== Felis catus Ubiquitin carboxyl-terminal hydrolase 7 (USP7) ==

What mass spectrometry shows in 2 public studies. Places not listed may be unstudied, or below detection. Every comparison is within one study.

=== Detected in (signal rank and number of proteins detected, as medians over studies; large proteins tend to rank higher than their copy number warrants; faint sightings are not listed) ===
  renal cortex  rank 1400 of 2600 (1 study)
  renal medulla  rank 1500 of 2400 (1 study)
  oocytes  rank 2100 of 3200 (1 study)